== Heat shock protein HSP 90-beta (HSP90AB1), Homo sapiens (entries 1 to 274 of 1645) ==

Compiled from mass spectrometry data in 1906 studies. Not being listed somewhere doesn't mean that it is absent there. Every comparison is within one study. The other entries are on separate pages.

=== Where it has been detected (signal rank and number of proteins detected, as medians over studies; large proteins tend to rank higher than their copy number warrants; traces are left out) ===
  NALM-6 cells — #1 of 8100 (1 study)
  KG-1 cells — #1 of 6000 (1 study)
  pluripotent stem cells — #1 of 5600 (1 study)
  KM12L4a cells — #1 of 5600 (1 study)
  A431/CCKBR cells — #1 of 3500 (1 study)
  92-1 cells — #1 of 2900 (1 study)
  PC-3 and PC-3M cells — #1 of 2600 (1 study)
  cultured cancer cells — #2 of 8300 (1 study)
  MEL202 R625G-DEG cells — #2 of 7900 (1 study)
  GSC456 glioblastoma stem cells — #2 of 7000 (1 study)
  A431 cells — #2 of 6200 (4 studies, 1 to 7)
  SIG-M5 cells — #2 of 5800 (1 study)
  JeKo-1 cells — #2 of 5500 (1 study)
  C-33 A cells — #1 of 1400 (1 study)
  H9 embryonic stem cells — #2 of 4600 (1 study)
  KBM-7 cells — #3 of 7500 (1 study)
  SQ20B cells — #2 of 3200 (1 study)
  SET-2 cells — #3 of 5900 (1 study)
  EOL-1 cells — #3 of 5900 (1 study)
  HEL92.1.7 cells — #3 of 5800 (1 study)
  RS4;11 cells — #3 of 5800 (1 study)
  tumor pericytes — #3 of 5600 (1 study)
  RKO cells — #3 of 5200 (7 studies, 1 to 20)
  KMS-34 cells — #3 of 4700 (1 study)
  HCT116 cells — #4 of 5400 (30 studies, middle half 2 to 12)
  Expi293F cells — #3 of 3400 (1 study)
  SKM-1 cells — #4 of 6000 (1 study)
  Mono-Mac-6 cells — #4 of 6000 (1 study)
  KG-1a cells — #4 of 6000 (1 study)
  UT-7 cells — #4 of 5900 (1 study)
  lymphoma cell lines — #5 of 9100 (1 study)
  JSQ-3 cells — #3 of 3300 (1 study)
  Ewing sarcoma xenograft tumors (Homo sapiens with Mus musculus) — #4 of 5600 (1 study)
  Flp-In T-REx 293 cells — #5 of 8300 (1 study)
  THP-1 cells (Homo sapiens with Semliki Forest virus) — #4 of 4900 (1 study)
  Patu-T cells — #3 of 2800 (1 study)
  ERα-CALUX cells — #4 of 4700 (1 study)
  LM2 cells — #5 of 7400 (1 study)
  RMG-1 cells — #3 of 2500 (1 study)
  Kasumi-1 cells — #4 of 4500 (3 studies, 1 to 10)
  induced pluripotent stem cells — #5 of 7000 (20 studies, middle half 2 to 9)
  MFM223 and MDA-MB-231 cells — #5 of 6900 (1 study)
  C1R cells — #3 of 2200 (1 study)
  K562 cells — #5 of 5900 (23 studies, middle half 2 to 9)
  MM6 cells — #5 of 5900 (1 study)
  COR-L24 cells — #6 of 8500 (1 study)
  OCI-AML5 cells — #5 of 5900 (1 study)
  iPSC-derived myoblasts — #5 of 5700 (1 study)
  VCaP cells — #6 of 6300 (2 studies, 3 to 8)
  embryoid bodies — #6 of 7200 (1 study)
  iPSC-derived cardiomyocyte differentiation culture — #5 of 4400 (1 study)
  EGI-1 cells — #6 of 5800 (1 study)
  SD-1 cells — #6 of 5700 (1 study)
  stem cell-derived cerebral organoids — #6 of 5600 (1 study)
  ChiPS4 cells — #5 of 3900 (1 study)
  H1299 cells — #7 of 7300 (3 studies, 6 to 26)
  pancreatic β-like cell spheroids — #4 of 2400 (1 study)
  WM239A cells — #7 of 7200 (1 study)
  triple-negative breast cancer cells — #4 of 2300 (1 study)
  imBMEP-A cells — #5 of 3500 (1 study)
  A673 cells — #6 of 5900 (2 studies, 1 to 12)
  iPSC-derived cardiac cells — #7 of 6800 (1 study)
  MNT-1 cells — #6 of 5800 (2 studies, 1 to 12)
  KM12SM cells — #7 of 6700 (1 study)
  bladder cancer cell lines — #6 of 4900 (1 study)
  SW48 cells — #5 of 3400 (1 study)
  OMM2.5 cells — #5 of 3400 (1 study)
  SCC61 cells — #5 of 3300 (1 study)
  pancreatic cancer cells — #7 of 6300 (3 studies, 7 to 90)
  UPMD2 cells — #5 of 3200 (1 study)
  NCI-H838 cells — #5 of 3100 (1 study)
  OCI-Ly1 cells — #8 of 7900 (1 study)
  SCC13 cells — #6 of 4400 (1 study)
  A2780 cells — #8 of 7300 (3 studies, 5 to 8)
  U251 cells — #7 of 5400 (3 studies, 4 to 11)
  451Lu cells — #6 of 4000 (1 study)
  Huh-7 Lunet cells — #5 of 2700 (1 study)
  JHOC-5 cells — #8 of 6900 (2 studies)
  OVSAHO cells — #7 of 5000 (1 study)
  ES-2 cells — #7 of 4800 (1 study)
  GP2d cells — #8 of 6200 (1 study)
  H4 neuroglioma cells — #6 of 3500 (1 study)
  D283 Med cells — #10 of 9600 (1 study)
  HLE-B3 cells — #7 of 4600 (1 study)
  PLB-985 cells — #8 of 5900 (1 study)
  Ramos cells — #7 of 4500 (5 studies, 6 to 16)
  PL-21 cells — #8 of 5700 (1 study)
  HEL cells — #8 of 5500 (1 study)
  Panc 10.05 cells — #8 of 5500 (1 study)
  JJN-3 cells — #10 of 8400 (1 study)
  KM12C cells — #9 of 6800 (1 study)
  THP-1 cells — #8 of 4600 (18 studies, middle half 4 to 12)
  LM3 cells — #8 of 5300 (1 study)
  OCI-AML2 cells — #8 of 5200 (2 studies, 2 to 14)
  IGROV1 cells — #8 of 5200 (1 study)
  U-87 MG cells — #8 of 5200 (4 studies, 5 to 40)
  CaOV3 cells — #8 of 5000 (1 study)
  RC-K8 cells — #10 of 7800 (1 study)
  MOLT-4 cells — #8 of 5600 (2 studies, 3 to 14)
  NT2-D1 cells — #8 of 4800 (1 study)
  LUHMES cells — #8 of 4700 (2 studies, 1 to 15)
  SU-DIPGXIII cells — #6 of 2600 (1 study)
  U2OS cells — #8 of 5200 (16 studies, middle half 4 to 24)
  ML-2 cells — #9 of 5800 (1 study)
  trophectoderm-like cells — #11 of 8600 (1 study)
  ME-1 cells — #9 of 5800 (1 study)
  hematopoietic stem cells — #7 of 3500 (1 study)
  KYSE-270 cells — #11 of 8300 (1 study)
  neuroepithelial stem cells — #7 of 3200 (1 study)
  UPMM3 cells — #7 of 3200 (1 study)
  CD8+ CAR-T cells — #10 of 6400 (1 study)
  neural stem cells — #12 of 8400 (2 studies, 10 to 13)
  MV4-11 cells — #10 of 6300 (6 studies, 7 to 28)
  DU145 cells — #10 of 6200 (2 studies, 7 to 13)
  brain microvascular endothelial cells — #9 of 4900 (5 studies, 8 to 12)
  HUVEC-CS cells — #10 of 5900 (1 study)
  H460 cells — #9 of 4800 (2 studies, 3 to 15)
  HAP1 cells — #11 of 7100 (10 studies, middle half 7 to 20)
  neural progenitor cells — #10 of 5700 (5 studies, 9 to 130)
  LP-1 cells — #12 of 8100 (1 study)
  TT cells — #12 of 8100 (1 study)
  MDA-MB-468 cells — #10 of 5600 (5 studies, 2 to 55)
  EA.hy926 cells — #12 of 7900 (2 studies, 9 to 15)
  kidney tubular epithelial cells — #13 of 9200 (1 study)
  SK-MEL-2 cells — #11 of 6600 (1 study)
  GAMG cells — #12 of 7400 (1 study)
  SaOS-2 cells — #10 of 5400 (2 studies, 10 to 11)
  CD34+ hematopoietic stem/progenitor cells — #12 of 7000 (1 study)
  dermal lymphatic endothelial cells — #10 of 4600 (1 study)
  NT2 cells — #12 of 6100 (2 studies, 10 to 13)
  Jurkat cells — #10 of 5000 (16 studies, middle half 6 to 17)
  AC16 cells — #12 of 6500 (2 studies, 8 to 16)
  293T cells — #11 of 5400 (2 studies, 6 to 16)
  cholangiocytes — #13 of 7500 (1 study)
  HEK293A cells — #10 of 4400 (1 study)
  OCI-AML3 cells — #10 of 4300 (3 studies, 2 to 11)
  colon cancer cells — #12 of 6100 (1 study)
  HL-60 cells — #10 of 4600 (6 studies, 2 to 25)
  SW1990 cells — #13 of 7000 (1 study)
  LS1034 cells — #14 of 7900 (1 study)
  Burkitt lymphoma tumor — #11 of 4900 (1 study)
  MOLM-13 cells — #11 of 4800 (4 studies, 6 to 19)
  SiHa cells — #6 of 1400 (1 study)
  differentiated neurons — #9 of 3200 (1 study)
  HMy2.C1R cells — #14 of 7700 (1 study)
  RD cells — #14 of 7700 (2 studies, 13 to 15)
  A375 cells — #12 of 5600 (16 studies, middle half 8 to 33)
  CHP-212 cells — #7 of 1900 (1 study)
  H441 cells — #14 of 7600 (3 studies, 10 to 72)
  DLD-1 cells — #10 of 4200 (8 studies, middle half 7 to 14)
  NB4 cells — #12 of 4900 (2 studies, 2 to 21)
  SH-SY5Y cells — #14 of 7100 (15 studies, middle half 8 to 19)
  naive pluripotent stem cells — #11 of 4300 (1 study)
  CD4+ CAR-T cells — #12 of 5100 (1 study)
  SU.86.86 cells — #15 of 7900 (1 study)
  MelJuSo cells — #12 of 5000 (2 studies, 8 to 16)
  BE(2)-C cells — #12 of 5400 (2 studies, 10 to 15)
  Huh1 cells — #13 of 5900 (2 studies, 10 to 16)
  WaGa cells (Homo sapiens with Merkel cell polyomavirus) — #11 of 4200 (1 study)
  activated CD4+ T cells — #10 of 3400 (1 study)
  NIH:OVCAR-3 cells — #12 of 4900 (1 study)
  CD34+ bone marrow cells — #11 of 4100 (1 study)
  hepatic progenitor cells — #10 of 3400 (1 study)
  293T cells (Homo sapiens with Severe acute respiratory syndrome coronavirus 2) — #15 of 7600 (1 study)
  iPS cells — #10 of 3400 (5 studies, 3 to 17)
  NCI-H1650 cells — #10 of 3300 (1 study)
  MDA-MB-436 cells — #7 of 1600 (1 study)
  HepG2 cells — #13 of 5600 (21 studies, middle half 6 to 18)
  HEK293T cells — #12 of 4700 (50 studies, middle half 5 to 20)
  HD-MB03 cells — #12 of 4300 (2 studies, 10 to 13)
  neural stem cell spheroids — #9 of 2600 (1 study)
  OV81.2 cells — #15 of 7200 (1 study)
  BEAS-2B cells — #9 of 2500 (3 studies, 5 to 23)
  LX-2 cells — #16 of 7300 (2 studies, 12 to 19)
  brainstem organoids — #10 of 3000 (1 study)
  NLF cells — #11 of 3600 (1 study)
  NCI-H2030 cells — #14 of 5600 (2 studies, 13 to 15)
  A549 cells (Homo sapiens with Human adenovirus C serotype 5) — #14 of 5600 (1 study)
  BT-474 cells — #14 of 5800 (4 studies, 10 to 70)
  MM.1S cells — #14 of 5400 (7 studies, 3 to 18)
  T47D cells — #12 of 4300 (8 studies, middle half 11 to 23)
  AGS cells — #14 of 5300 (3 studies, 10 to 18)
  HEK293 cells — #14 of 5200 (49 studies, middle half 8 to 17)
  HT-29 cells — #16 of 7100 (6 studies, 3 to 140)
  dermal microvascular endothelial cells — #16 of 6700 (2 studies, 10 to 22)
  OECM-1 cells — #16 of 6700 (1 study)
  ACH-3P cells — #10 of 2600 (1 study)
  ventricular zone — #10 of 2600 (1 study)
  mammary epithelial and breast cancer cell lines — #13 of 4300 (1 study)
  acute myeloid leukemia cells — #13 of 4300 (1 study)
  OPM-2 cells — #18 of 8100 (1 study)
  RPMI-8226 cells — #14 of 4900 (3 studies, 5 to 20)
  umbilical vein endothelial cells — #13 of 4100 (6 studies, 3 to 36)
  pluripotent stem cell-derived neurons — #13 of 4100 (1 study)
  OCI cells — #11 of 2900 (1 study)
  MD55A3 cells — #18 of 7700 (1 study)
  LNCaP cells — #13 of 4000 (7 studies, 2 to 18)
  MRC-5 cells (Homo sapiens with Simian adenovirus Y25 with Severe acute respiratory syndrome coronavirus 2) — #16 of 5900 (1 study)
  pancreatic ductal adenocarcinoma cells — #8 of 1400 (1 study)
  SK-MEL-147 cells — #19 of 8000 (1 study)
  SW480 cells — #18 of 6700 (8 studies, middle half 7 to 32)
  SK-N-BE(2) cells — #18 of 6600 (2 studies, 9 to 26)
  NCI-H929 cells — #20 of 8500 (1 study)
  THP-1 cells (Homo sapiens with Mycobacterium marinum) — #12 of 3100 (1 study)
  UM-UC-3 cells — #14 of 4100 (2 studies, 4 to 24)
  UPMM2 cells — #12 of 3000 (1 study)
  HCC1937 cells — #14 of 4100 (1 study)
  AsPC-1 cells — #14 of 4000 (3 studies, 7 to 39)
  MIA PaCa-2 cells — #16 of 5100 (11 studies, middle half 9 to 23)
  lentoid bodies — #21 of 8700 (1 study)
  LS174T cells — #16 of 4700 (2 studies, 2 to 29)
  SUM159PT cells — #17 of 5600 (6 studies, 5 to 69)
  NCI-H1975 cells — #17 of 5500 (2 studies, 6 to 28)
  IMR-32 cells — #13 of 3200 (1 study)
  BT-20 cells — #18 of 6000 (2 studies, 10 to 26)
  embryonic stem cells — #20 of 7100 (6 studies, 2 to 4800)
  MUTZ-3 cells — #15 of 4200 (1 study)
  prostate tumor xenograft — #9 of 1500 (1 study)
  PANC-1 cells — #17 of 5300 (9 studies, middle half 6 to 22)
  N/TERT keratinocytes — #16 of 4700 (1 study)
  hCMEC/D3 cells — #18 of 5500 (2 studies, 17 to 18)
  PC-3 cells — #16 of 4900 (10 studies, middle half 9 to 26)
  H1975 cells — #13 of 3000 (1 study)
  granulosa cells — #15 of 4000 (4 studies, 13 to 27)
  endometrium — #15 of 4000 (1 study)
  KURAMOCHI cells — #17 of 5100 (1 study)
  BLM cells — #21 of 7700 (1 study)
  1321N1 cells — #25 of 11000 (1 study)
  T24 cells — #16 of 4400 (4 studies, 16 to 490)
  PSN1 cells — #23 of 8900 (1 study)
  iPSC-derived neurons — #20 of 6600 (5 studies, 8 to 620)
  SW620 cells — #18 of 5000 (6 studies, 3 to 24)
  SF188 cells — #13 of 2800 (1 study)
  SK-N-BE(2)-C cells — #17 of 4700 (1 study)
  aortic smooth muscle cells — #18 of 5300 (1 study)
  MDA-MB-231 cells — #16 of 4100 (39 studies, middle half 10 to 26)
  AML cells — #19 of 5800 (4 studies, 5 to 37)
  H226 cells — #14 of 3100 (1 study)
  MCF7 cells — #16 of 4100 (36 studies, middle half 10 to 22)
  MDA-MB-415 cells — #16 of 4000 (1 study)
  neuroblastoma cells — #10 of 1600 (3 studies, 9 to 19)
  143B cells — #17 of 4500 (1 study)
  Hs 578T cells — #19 of 5600 (2 studies, 17 to 21)
  HT-1080 cells — #18 of 5000 (5 studies, 11 to 28)
  SK-N-BE(2) cells (Homo sapiens with Human alphaherpesvirus 3) — #19 of 5600 (1 study)
  EBC-1 cells — #18 of 5000 (2 studies, 10 to 26)
  LNCaP AI cells — #21 of 6700 (1 study)
  A-498 cells — #22 of 7400 (1 study)
  U937 cells — #19 of 5400 (6 studies, 2 to 140)
  embryo — #9 of 1200 (1 study)
  T cells — #16 of 3700 (7 studies, 5 to 93)
  BJ-5ta cells — #21 of 6400 (1 study)
  RERF-LC-KJ cells — #15 of 3300 (1 study)
  OE19 cells — #15 of 3200 (1 study)
  metastatic tumor — #12 of 2100 (1 study)
  iPSC-derived retinal pigment epithelium — #23 of 7600 (1 study)
  HFE145 cells — #13 of 2400 (1 study)
  H1944 cells — #14 of 2700 (1 study)
  SiHa cells (Homo sapiens with Human papillomavirus type 16) — #17 of 3900 (1 study)
  bronchial epithelial cells (Homo sapiens with Severe acute respiratory syndrome coronavirus 2) — #20 of 5400 (1 study)
  trophectoderm stem cells — #15 of 3000 (1 study)
  THP-1 macrophages — #19 of 4800 (11 studies, middle half 8 to 36)
  iPSC-derived astrocytes (Homo sapiens with JC polyomavirus) — #24 of 7600 (1 study)
  stem cell-derived islets — #19 of 4700 (1 study)
  Huh7 cells — #22 of 6500 (14 studies, middle half 14 to 32)
  LS180 cells — #29 of 11000 (1 study)
  cortical neurons — #13 of 2200 (1 study)
  A549-hACE2 cells (Homo sapiens with Severe acute respiratory syndrome coronavirus 2) — #23 of 6700 (1 study)
  Caco-2 cells (Homo sapiens with Severe acute respiratory syndrome coronavirus 2) — #20 of 5100 (4 studies, 13 to 29)
  LPS141 cells — #23 of 6600 (1 study)
  hESC-derived organoids — #24 of 7200 (1 study)
  Flp-In 293 cells — #25 of 7700 (1 study)
  SK-MEL-28 cells — #24 of 7000 (2 studies, 15 to 33)
  induced regulatory T cells — #17 of 3500 (1 study)